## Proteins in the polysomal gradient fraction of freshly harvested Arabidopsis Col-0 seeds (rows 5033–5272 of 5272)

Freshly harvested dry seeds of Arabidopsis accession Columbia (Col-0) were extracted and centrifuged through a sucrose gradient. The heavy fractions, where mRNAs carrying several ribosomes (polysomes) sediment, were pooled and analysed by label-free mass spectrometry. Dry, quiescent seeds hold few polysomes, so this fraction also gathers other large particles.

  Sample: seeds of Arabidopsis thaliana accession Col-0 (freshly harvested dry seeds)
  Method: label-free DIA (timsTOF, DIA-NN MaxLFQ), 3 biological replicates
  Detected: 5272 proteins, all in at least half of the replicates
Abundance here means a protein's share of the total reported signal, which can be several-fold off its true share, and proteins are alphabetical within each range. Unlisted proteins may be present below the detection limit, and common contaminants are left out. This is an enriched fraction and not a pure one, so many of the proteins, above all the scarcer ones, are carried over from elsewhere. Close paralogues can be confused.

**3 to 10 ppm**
{"symbol": "ACP4", "name": "Acyl carrier protein 4, chloroplastic", "known_location": "plastid and chloroplast"}
{"symbol": "AGD14", "name": "Probable ADP-ribosylation factor GTPase-activating protein AGD14", "known_location": ""}
{"symbol": "AGD7", "name": "ADP-ribosylation factor GTPase-activating protein AGD7", "known_location": "Golgi"}
{"symbol": "AHA3", "name": "ATPase 3, plasma membrane-type", "known_location": "cell membrane"}
{"symbol": "AP1M1", "name": "AP-1 complex subunit mu-1", "known_location": "Golgi and cytoplasmic vesicle"}
{"symbol": "APC7", "name": "Anaphase-promoting complex subunit 7", "known_location": "nucleus"}
{"symbol": "ARP", "name": "DNA-(apurinic or apyrimidinic site) endonuclease, chloroplastic", "known_location": "plastid and chloroplast"}
{"symbol": "At1g02150", "name": "Pentatricopeptide repeat-containing protein At1g02150", "known_location": ""}
{"symbol": "At1g13930", "name": "Nodulin-related protein 2", "known_location": ""}
{"symbol": "At1g14300", "name": "Protein HGH1 homolog", "known_location": ""}
{"symbol": "At1g15200", "name": "Protein-protein interaction regulator family protein", "known_location": ""}
{"symbol": "At1g15860", "name": "Defective in cullin neddylation protein", "known_location": ""}
{"symbol": "At1g21090", "name": "At1g21090", "known_location": ""}
{"symbol": "At1g23120", "name": "Polyketide cyclase/dehydrase and lipid transport superfamily protein", "known_location": ""}
{"symbol": "At1g30910", "name": "F17F8.22", "known_location": ""}
{"symbol": "At1g50570", "name": "At1g50570", "known_location": ""}
{"symbol": "At1g70180", "name": "At1g70180", "known_location": ""}
{"symbol": "At1g72640", "name": "At1g72640", "known_location": ""}
{"symbol": "At1g73970", "name": "Obscurin-like protein", "known_location": ""}
{"symbol": "At1g74280", "name": "Alpha/beta-Hydrolases superfamily protein", "known_location": ""}
{"symbol": "At1g74320", "name": "Probable choline kinase 2", "known_location": ""}
{"symbol": "At1g77220", "name": "Protein LAZ1 homolog 1", "known_location": "membrane"}
{"symbol": "At1g78830", "name": "EP1-like glycoprotein 2", "known_location": "secreted and cell wall"}
{"symbol": "At2g20490", "name": "H/ACA ribonucleoprotein complex subunit 3-like protein", "known_location": "nucleus and nucleolus"}
{"symbol": "At2g23890", "name": "HAD-superfamily hydrolase, subfamily IG, 5'-nucleotidase", "known_location": ""}
{"symbol": "At2g34850/At5g44480/MUR4/…", "name": "Putative UDP-arabinose 4-epimerase 2", "known_location": "Golgi"}
{"symbol": "At2g35010", "name": "Thioredoxin O1, mitochondrial", "known_location": "mitochondrion"}
{"symbol": "At3g02320", "name": "tRNA (guanine(26)-N(2))-dimethyltransferase 2", "known_location": ""}
{"symbol": "At3g04780", "name": "PITH domain-containing protein At3g04780", "known_location": ""}
{"symbol": "At3g05050", "name": "AT3g05050/T12H1_1", "known_location": ""}
{"symbol": "At3g09890", "name": "Ankyrin repeat family protein", "known_location": ""}
{"symbol": "At3g15110", "name": "At3g15110", "known_location": ""}
{"symbol": "At3g21140", "name": "Pyridoxamine 5'-phosphate oxidase family protein", "known_location": ""}
{"symbol": "At3g23310", "name": "non-specific serine/threonine protein kinase", "known_location": ""}
{"symbol": "At3g28830", "name": "Mucin-like protein, putative (DUF1216)", "known_location": ""}
{"symbol": "At3g49000", "name": "DNA-directed RNA polymerase III subunit RPC3", "known_location": ""}
{"symbol": "At3g51270", "name": "Serine/threonine-protein kinase RIO2", "known_location": ""}
{"symbol": "At3g56210", "name": "ARM repeat superfamily protein", "known_location": ""}
{"symbol": "At3g60150", "name": "NADH dehydrogenase [ubiquinone] 1 alpha subcomplex assembly factor 3", "known_location": ""}
{"symbol": "At4g14385", "name": "Histone acetyltransferase subunit NuA4-domain protein", "known_location": ""}
{"symbol": "At5g03700", "name": "PAN domain-containing protein At5g03700", "known_location": "membrane"}
{"symbol": "At5g10060", "name": "At5g10060", "known_location": ""}
{"symbol": "At5g11580", "name": "AT5g11580/F15N18_170", "known_location": ""}
{"symbol": "At5g19950", "name": "AT5G19950 protein", "known_location": ""}
{"symbol": "At5g22620", "name": "Probable 2-carboxy-D-arabinitol-1-phosphatase", "known_location": "plastid and chloroplast"}
{"symbol": "At5g24840", "name": "tRNA (guanine-N(7)-)-methyltransferase", "known_location": "nucleus"}
{"symbol": "At5g26610", "name": "At5g26610", "known_location": ""}
{"symbol": "At5g66950", "name": "Emb|CAB16785.1", "known_location": ""}
{"symbol": "At5g67540", "name": "Arabinanase/levansucrase/invertase", "known_location": ""}
{"symbol": "ATHD-1", "name": "Emb|CAB87702.1", "known_location": ""}
{"symbol": "ATI2", "name": "ATG8-interacting protein 2", "known_location": "endoplasmic reticulum and membrane"}
{"symbol": "ATP23", "name": "Mitochondrial inner membrane protease ATP23", "known_location": "mitochondrion"}
{"symbol": "ATS3A", "name": "Embryo-specific protein ATS3A", "known_location": "secreted"}
{"symbol": "AVT6E", "name": "Amino acid transporter AVT6E", "known_location": "endoplasmic reticulum and vacuole"}
{"symbol": "BGAL4", "name": "Beta-galactosidase 4", "known_location": "secreted and extracellular space"}
{"symbol": "BRCC36A", "name": "At1g80210/F18B13_28", "known_location": ""}
{"symbol": "CAMRLK", "name": "Calmodulin-binding receptor kinase CaMRLK", "known_location": "cell membrane"}
{"symbol": "CAR10", "name": "Protein C2-DOMAIN ABA-RELATED 10", "known_location": "cell membrane and nucleus"}
{"symbol": "CCS", "name": "Copper chaperone for superoxide dismutase, chloroplastic/cytosolic", "known_location": "plastid and chloroplast"}
{"symbol": "CHR4", "name": "Protein CHROMATIN REMODELING 4", "known_location": "nucleus"}
{"symbol": "CLC-F", "name": "Chloride channel protein CLC-f", "known_location": "membrane"}
{"symbol": "CLPX2", "name": "CLP protease regulatory subunit CLPX2, mitochondrial", "known_location": "mitochondrion"}
{"symbol": "CYP59", "name": "Peptidyl-prolyl cis-trans isomerase CYP59", "known_location": "nucleus"}
{"symbol": "CYP77A6", "name": "At3g10570", "known_location": ""}
{"symbol": "DL3505W", "name": "At4g14930", "known_location": ""}
{"symbol": "DOT2", "name": "SART-1 family protein DOT2", "known_location": "nucleus"}
{"symbol": "DYRKP-2B", "name": "Protein kinase superfamily protein", "known_location": ""}
{"symbol": "EHD1", "name": "EH domain-containing protein 1", "known_location": "endosome membrane and cell membrane"}
{"symbol": "EIN4", "name": "Protein EIN4", "known_location": "endoplasmic reticulum"}
{"symbol": "EMB2788", "name": "Ribosome 60S biogenesis amino-terminal protein", "known_location": ""}
{"symbol": "EML1", "name": "Protein EMSY-LIKE 1", "known_location": "nucleus"}
{"symbol": "F18K10.11", "name": "F18K10.11 protein", "known_location": ""}
{"symbol": "FIP2", "name": "FH protein interacting protein FIP2", "known_location": ""}
{"symbol": "FYPP1", "name": "Phytochrome-associated serine/threonine-protein phosphatase 1", "known_location": "cytoplasm"}
{"symbol": "GAT1", "name": "Thioredoxin M3, chloroplastic", "known_location": "plastid and chloroplast"}
{"symbol": "GILT", "name": "Gamma-interferon-responsive lysosomal thiol protein", "known_location": "secreted and lysosome"}
{"symbol": "HBP5", "name": "SOUL heme-binding family protein", "known_location": ""}
{"symbol": "HULK2", "name": "Protein HUA2-LIKE 2", "known_location": "nucleus"}
{"symbol": "ILL2", "name": "IAA-amino acid hydrolase ILR1-like 2", "known_location": "endoplasmic reticulum"}
{"symbol": "ING2", "name": "PHD finger protein ING2", "known_location": "nucleus"}
{"symbol": "JMJ24", "name": "E3 ubiquitin-protein ligase JMJ24", "known_location": "nucleus"}
{"symbol": "KAO2", "name": "Ent-kaurenoic acid oxidase 2", "known_location": "endoplasmic reticulum"}
{"symbol": "LARP6B", "name": "La-related protein 6B", "known_location": "nucleus"}
{"symbol": "LCBK1", "name": "Sphingoid long-chain bases kinase 1", "known_location": ""}
{"symbol": "LECRK19", "name": "L-type lectin-domain containing receptor kinase I.9", "known_location": "cell membrane"}
{"symbol": "MAGL16", "name": "Alpha/beta-Hydrolases superfamily protein", "known_location": ""}
{"symbol": "MEMB11", "name": "Membrin-11", "known_location": "Golgi"}
{"symbol": "MHF15.12", "name": "Ribosome biogenesis protein NSA2 homolog", "known_location": ""}
{"symbol": "MLN1.18", "name": "At5g44250", "known_location": ""}
{"symbol": "MMI9.18", "name": "Plant invertase/pectin methylesterase inhibitor superfamily protein", "known_location": ""}
{"symbol": "MNJ8.10", "name": "Serine/threonine-protein kinase RIO1", "known_location": ""}
{"symbol": "MNU2", "name": "Emb|CAB71880.1", "known_location": ""}
{"symbol": "MP3", "name": "Probable steroid-binding protein 3", "known_location": "nucleus"}
{"symbol": "MTERF32", "name": "At1g62120", "known_location": ""}
{"symbol": "MYOB13", "name": "GTD-binding domain-containing protein", "known_location": ""}
{"symbol": "PBL19", "name": "Probable serine/threonine-protein kinase PBL19", "known_location": "cell membrane"}
{"symbol": "PCS1", "name": "Glutathione gamma-glutamylcysteinyltransferase 1", "known_location": ""}
{"symbol": "PER55", "name": "Peroxidase 55", "known_location": "secreted"}
{"symbol": "PPA5/PPA1", "name": "Soluble inorganic pyrophosphatase 5", "known_location": "cytoplasm"}
{"symbol": "PRP18A", "name": "Pre-mRNA-splicing factor 18", "known_location": ""}
{"symbol": "PUB13", "name": "U-box domain-containing protein 13", "known_location": "nucleus and cytoplasm"}
{"symbol": "PYL2", "name": "Abscisic acid receptor PYL2", "known_location": "cytoplasm and nucleus"}
{"symbol": "REC1", "name": "Protein REDUCED CHLOROPLAST COVERAGE 1", "known_location": "nucleus and cytoplasm"}
{"symbol": "RID1", "name": "Pre-mRNA-splicing factor ATP-dependent RNA helicase DEAH10", "known_location": "nucleus and nucleolus"}
{"symbol": "RS40/RS41", "name": "Serine/arginine-rich splicing factor RS40", "known_location": "nucleus"}
{"symbol": "SAE1A", "name": "SUMO-activating enzyme subunit 1A", "known_location": "nucleus"}
{"symbol": "SBE2.2", "name": "1,4-alpha-glucan-branching enzyme 2-2, chloroplastic/amyloplastic", "known_location": "plastid and chloroplast"}
{"symbol": "SBT3.13", "name": "Subtilisin-like protease SBT3.13", "known_location": "secreted"}
{"symbol": "SDN3", "name": "Small RNA degrading nuclease 3", "known_location": "nucleus"}
{"symbol": "SEC15A", "name": "Exocyst complex component SEC15A", "known_location": "cytoplasm and cytosol"}
{"symbol": "SPL1", "name": "Squamosa promoter-binding-like protein 1", "known_location": "nucleus"}
{"symbol": "STIC2", "name": "Nucleoid-associated protein At2g24020, chloroplastic", "known_location": "plastid and chloroplast"}
{"symbol": "TGG2", "name": "Myrosinase 2", "known_location": ""}
{"symbol": "TOM5", "name": "Mitochondrial import receptor subunit TOM5 homolog", "known_location": "mitochondrion"}
{"symbol": "VLN1", "name": "Villin-1", "known_location": "cytoplasm and cytoskeleton"}
{"symbol": "WHY2", "name": "Single-stranded DNA-binding protein WHY2, mitochondrial", "known_location": "mitochondrion"}
{"symbol": "WSS1B", "name": "Zinc metalloproteinase-like protein", "known_location": ""}
{"symbol": "Z97340.18", "name": "At4g16100", "known_location": ""}
{"symbol": "ZIFL1", "name": "Protein ZINC INDUCED FACILITATOR-LIKE 1", "known_location": "cell membrane and vacuole"}

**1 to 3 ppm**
{"gene": "ABCB4", "name": "ABC transporter B family member 4"}
{"gene": "AFP1", "name": "Ninja-family protein AFP1"}
{"gene": "AGD3", "name": "ADP-ribosylation factor GTPase-activating protein AGD3"}
{"gene": "AGD8", "name": "Probable ADP-ribosylation factor GTPase-activating protein AGD8"}
{"gene": "ALB3", "name": "Inner membrane protein ALBINO3, chloroplastic"}
{"gene": "AOC4", "name": "Allene oxide cyclase 4, chloroplastic"}
{"gene": "ARI8", "name": "Probable E3 ubiquitin-protein ligase ARI8"}
{"gene": "At1g01540", "name": "Probable serine/threonine-protein kinase At1g01540"}
{"gene": "At1g09520", "name": "At1g09520/F14J9_18"}
{"gene": "At1g20770", "name": "Vacuolar ATPase assembly protein VMA22"}
{"gene": "At1g21000", "name": "At1g21000/F9H16_1"}
{"gene": "At1g26520", "name": "At1g26520"}
{"gene": "At1g26740", "name": "Large ribosomal subunit protein bL32m"}
{"gene": "At1g29220", "name": "Transcriptional regulator family protein"}
{"gene": "At1g32730", "name": "Electron carrier/iron ion-binding protein"}
{"gene": "At1g55890", "name": "Small ribosomal subunit protein mS78 (rPPR3a)"}
{"gene": "At1g75510", "name": "At1g75700"}
{"gene": "At2g02050", "name": "NADH dehydrogenase [ubiquinone] 1 beta subcomplex subunit 7"}
{"gene": "At2g18990", "name": "Thioredoxin domain-containing protein 9 homolog"}
{"gene": "At2g25830", "name": "Probable transcriptional regulatory protein At2g25830"}
{"gene": "At2g26110", "name": "At2g26110"}
{"gene": "At2g28720", "name": "Histone H2B.3"}
{"gene": "At2g31710", "name": "Vacuolar ATPase assembly integral membrane protein VMA21 homolog"}
{"gene": "At2g36720", "name": "Acyl-CoA N-acyltransferase with RING/FYVE/PHD-type zinc finger domain-containing protein"}
{"gene": "At2g38580", "name": "Mitochondrial ATP synthase D chain-related protein"}
{"gene": "At2g45460", "name": "SMAD/FHA domain-containing protein"}
{"gene": "At3g01060", "name": "Lysine-tRNA ligase"}
{"gene": "At3g03790", "name": "Ankyrin repeat family protein / regulator of chromosome condensation (RCC1) family protein"}
{"gene": "At3g05940", "name": "At3g05940"}
{"gene": "At3g13410", "name": "2-C-methyl-D-erythritol 4-phosphate cytidylyltransferase"}
{"gene": "At3g13940", "name": "DNA binding / DNA-directed RNA polymerase"}
{"gene": "At3g19895", "name": "RING/U-box superfamily protein"}
{"gene": "At3g24530", "name": "AAA-type ATPase family protein / ankyrin repeat family protein"}
{"gene": "At3g51120", "name": "Zinc finger CCCH domain-containing protein 44"}
{"gene": "At3g60510", "name": "3-hydroxyisobutyryl-CoA hydrolase-like protein 1, mitochondrial"}
{"gene": "At4g01037", "name": "Protein WHAT'S THIS FACTOR 1 homolog, chloroplastic"}
{"gene": "At4g24430", "name": "rhamnogalacturonan endolyase"}
{"gene": "At4g28070", "name": "AFG1-like ATPase family protein"}
{"gene": "At4g28450", "name": "DDB1- and CUL4-associated factor 13"}
{"gene": "At4g31330", "name": "Uncharacterized protein At4g31330"}
{"gene": "At4g37440", "name": "Uncharacterized protein At4g37440"}
{"gene": "At5g01660", "name": "Influenza virus NS1A-binding protein"}
{"gene": "At5g08100", "name": "Isoaspartyl peptidase/L-asparaginase 1"}
{"gene": "At5g08460", "name": "GDSL esterase/lipase At5g08460"}
{"gene": "At5g12310", "name": "AT5g19430/F7K24_180"}
{"gene": "At5g18470", "name": "Curculin-like (Mannose-binding) lectin family protein"}
{"gene": "At5g19300", "name": "At5g19300"}
{"gene": "BOP1", "name": "Ribosome biogenesis protein BOP1 homolog"}
{"gene": "BSH", "name": "Chromatin structure-remodeling complex protein BSH"}
{"gene": "CB5-A", "name": "Cytochrome b5 isoform A"}
{"gene": "CID7", "name": "Polyadenylate-binding protein-interacting protein 7"}
{"gene": "CKA2", "name": "Casein kinase II subunit alpha-2"}
{"gene": "CP33C", "name": "At4g09040"}
{"gene": "CXE11", "name": "Probable carboxylesterase 11"}
{"gene": "CYP714A2", "name": "Cytochrome P450 714A2"}
{"gene": "CYS7", "name": "Cysteine proteinase inhibitor 7"}
{"gene": "DGK7", "name": "Diacylglycerol kinase 7"}
{"gene": "DJA4", "name": "At3g17830"}
{"gene": "DL3950W", "name": "ABC subfamily C protein"}
{"gene": "DL4805W", "name": "Dynamin"}
{"gene": "EBS", "name": "Chromatin remodeling protein EBS"}
{"gene": "ECT4", "name": "YTH domain-containing protein ECT4"}
{"gene": "F24G16.250", "name": "Nucleic acid-binding, OB-fold-like protein"}
{"gene": "GBF1", "name": "G-box-binding factor 1"}
{"gene": "GFAT1", "name": "Glutamine--fructose-6-phosphate aminotransferase [isomerizing] 1"}
{"gene": "GGT2", "name": "Glutathione hydrolase 2"}
{"gene": "GPP1", "name": "(DL)-glycerol-3-phosphatase 1, mitochondrial"}
{"gene": "GT7", "name": "Putative glycosyltransferase 7"}
{"gene": "IF3-4", "name": "Translation initiation factor IF3-4, chloroplastic"}
{"gene": "IMPDH", "name": "Inosine-5'-monophosphate dehydrogenase 1"}
{"gene": "LCB2a", "name": "Long chain base biosynthesis protein 2a"}
{"gene": "LCB2b", "name": "Long chain base biosynthesis protein 2b"}
{"gene": "LCD", "name": "L-cysteine desulfhydrase"}
{"gene": "LDL1", "name": "Lysine-specific histone demethylase 1 homolog 1"}
{"gene": "LEC", "name": "Lectin-like protein LEC"}
{"gene": "MAC12.8", "name": "Nuclear factor kappa-B-binding protein"}
{"gene": "MBD1", "name": "Methyl-CpG-binding domain-containing protein 1"}
{"gene": "MCU2", "name": "Calcium uniporter protein 2, mitochondrial"}
{"gene": "MED15A", "name": "Mediator of RNA polymerase II transcription subunit 15a"}
{"gene": "MJH22.7", "name": "Diphthine methyltransferase"}
{"gene": "MORC4", "name": "Protein MICRORCHIDIA 4"}
{"gene": "MORF3", "name": "Multiple organellar RNA editing factor 3, mitochondrial"}
{"gene": "MOT2", "name": "Molybdate transporter 2"}
{"gene": "MRE11", "name": "Double-strand break repair protein MRE11"}
{"gene": "MSI3", "name": "WD-40 repeat-containing protein MSI3"}
{"gene": "MTERF28", "name": "At1g61960"}
{"gene": "MWD22.21", "name": "Acid phosphatase"}
{"gene": "MWD9.13", "name": "NF-kappa-B inhibitor-like protein"}
{"gene": "MYH9.9", "name": "Splicing factor, CC1-like protein"}
{"gene": "NLP9", "name": "Protein NLP9"}
{"gene": "NUP88", "name": "Nuclear pore complex protein NUP88"}
{"gene": "OFUT9", "name": "O-fucosyltransferase 9"}
{"gene": "PAP20", "name": "Probable purple acid phosphatase 20"}
{"gene": "PATL5", "name": "Patellin-5"}
{"gene": "PDE327", "name": "FAD/NAD(P)-binding oxidoreductase family protein"}
{"gene": "PIN1", "name": "Auxin efflux carrier component 1"}
{"gene": "POSF21", "name": "Probable transcription factor PosF21"}
{"gene": "POT12", "name": "Putative potassium transporter 12"}
{"gene": "PPK4", "name": "non-specific serine/threonine protein kinase"}
{"gene": "PUB62", "name": "U-box domain-containing protein 62"}
{"gene": "RAF1.2", "name": "Rubisco accumulation factor 1.2, chloroplastic"}
{"gene": "RH16", "name": "DEAD-box ATP-dependent RNA helicase 16"}
{"gene": "rpoC1", "name": "DNA-directed RNA polymerase subunit beta'"}
{"gene": "rps12-A", "name": "Small ribosomal subunit protein uS12cz/uS12cy"}
{"gene": "RRP41", "name": "Exosome complex component RRP41 homolog"}
{"gene": "SDH2-1", "name": "Succinate dehydrogenase [ubiquinone] iron-sulfur subunit 1, mitochondrial"}
{"gene": "SNAP33", "name": "SNAP25 homologous protein SNAP33"}
{"gene": "SRG1", "name": "Protein SRG1"}
{"gene": "T1B9.14", "name": "Endoplasmic reticulum transmembrane protein"}
{"gene": "TAF14B", "name": "Transcription initiation factor TFIID subunit 14b"}
{"gene": "THO5A", "name": "THO complex subunit 5A"}
{"gene": "TIP41L", "name": "TIP41-like protein"}
{"gene": "TON1B", "name": "Protein TONNEAU 1b"}
{"gene": "UGT92A1", "name": "UDP-glycosyltransferase 92A1"}
{"gene": "VPS32.1", "name": "Vacuolar protein sorting-associated protein 32 homolog 1"}

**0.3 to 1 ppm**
{"gene_name": "At3g50860", "description": "AP-3 complex subunit sigma", "known_location": "cytoplasm and Golgi"}
{"gene_name": "ATG5", "description": "Autophagy protein 5", "known_location": "cytoplasm"}
{"gene_name": "KEA6", "description": "K(+) efflux antiporter 6", "known_location": "Golgi and prevacuolar compartment membrane"}
{"gene_name": "SMU2", "description": "Suppressor of mec-8 and unc-52 protein homolog 2", "known_location": "nucleus"}
{"gene_name": "T16K5.150", "description": "AT3g49800/T16K5_150", "known_location": ""}
{"gene_name": "TCX5", "description": "Protein tesmin/TSO1-like CXC 5", "known_location": "nucleus"}